Mapk8ip2, C-Jun-amino-terminal kinase-interacting protein 2 in Rattus norvegicus

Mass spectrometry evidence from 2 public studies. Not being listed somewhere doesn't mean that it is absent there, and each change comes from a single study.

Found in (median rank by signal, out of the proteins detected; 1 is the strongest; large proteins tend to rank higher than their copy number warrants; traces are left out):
- cultured neuronal cells | no. 1600 of 6300 (1 study)
- INS-1E cells | no. 6800 of 10000 (1 study)

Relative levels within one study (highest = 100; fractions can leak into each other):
- fractions of INS-1E cells: nucleus 100, cytoplasm 23, whole 19, membranes 17

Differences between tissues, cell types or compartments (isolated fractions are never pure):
- nucleus vs total lysate — Rattus norvegicus INS-1E cells — 5× higher (n=3)